**Tsc2 – Tuberin, Rattus norvegicus**

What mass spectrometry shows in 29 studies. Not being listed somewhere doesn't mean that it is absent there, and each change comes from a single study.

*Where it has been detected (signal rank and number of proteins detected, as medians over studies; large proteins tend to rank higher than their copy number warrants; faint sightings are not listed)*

lateral septum | no. 1100 of 3800 (1 study)
neurointermediate lobe of pituitary | no. 1900 of 7400 (2 studies, 1700 to 2200)
kidney | no. 2000 of 7600 (2 studies, 340 to 3700)
nucleus accumbens | no. 2100 of 5900 (2 studies, 1500 to 2700)
PC12 cells | no. 1300 of 1900 (1 study)
hippocampus | no. 2600 of 6800 (4 studies, 2300 to 3400)
primitive heart tube | no. 2700 of 7100 (1 study)
frontal cortex | no. 2600 of 5800 (2 studies, 1800 to 3300)
INS-1E cells | no. 3600 of 10000 (1 study)
heart primordium | no. 3100 of 7200 (1 study)
heart | no. 3100 of 6700 (1 study)
cerebral cortex | no. 2700 of 3900 (1 study)
medial amygdala | no. 2900 of 4500 (1 study)
medial prefrontal cortex | no. 2900 of 4500 (1 study)
NR8383 cells | no. 3600 of 6000 (1 study)
cultured neuronal cells | no. 3800 of 6300 (1 study)
INS-1 cells | no. 3500 of 5000 (1 study)
cerebellum molecular layer | no. 3500 of 5100 (1 study)
spinal cord | no. 4200 of 6200 (3 studies, 2000 to 4700)
bone marrow mesenchymal stromal cells | no. 5000 of 7300 (1 study)

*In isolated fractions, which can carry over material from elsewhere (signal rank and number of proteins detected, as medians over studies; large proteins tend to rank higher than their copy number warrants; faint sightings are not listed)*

frontal cortex, synaptosomes | no. 1600 of 6700 (1 study)
INS-1E cells, cytoplasm | no. 1600 of 6800 (1 study)

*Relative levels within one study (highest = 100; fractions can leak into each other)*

fractions of INS-1E cells: cytoplasm 100, whole 30, nucleus 7, membranes 6

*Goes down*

spinal cord of adult Sprague-Dawley rats | cryoapplication spinal cord injury site vs intact (15 h) | 1.9x (n=2)

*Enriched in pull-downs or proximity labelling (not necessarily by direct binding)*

GST-14-3-3 epsilon pull-downs from cortical neuron lysate of embryonic rats | wild-type 14-3-3 pull-down vs K49E mutant 14-3-3 pull-down, both with vehicle | quantified only in WT vehicle (n=3)

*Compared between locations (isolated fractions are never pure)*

Rattus norvegicus INS-1E cells | cytoplasm vs total lysate | 2.5x higher (n=3)
Rattus norvegicus INS-1E cells | membrane fraction vs total lysate | 5.9x lower (n=3)
Rattus norvegicus INS-1E cells | nucleus vs total lysate | 4.2x lower (n=3)

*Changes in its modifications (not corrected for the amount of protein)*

S939 phosphorylation (P49816): differentiated rat L6 myotubes | hyperosmotic stress vs untreated | 2x higher (n=3)
S939 phosphorylation (P49816): epitrochlearis muscle of 22-month-old male rats | insulin vs basal, ad libitum diet | 2.5x higher (n=7)
S939 phosphorylation (P49816): epitrochlearis muscle of 22-month-old female rats | insulin vs basal, calorie restricted | 2.4x higher (n=7)
S981 phosphorylation (P49816): differentiated rat L6 myotubes | hyperosmotic stress vs untreated | 1.8x higher (n=3)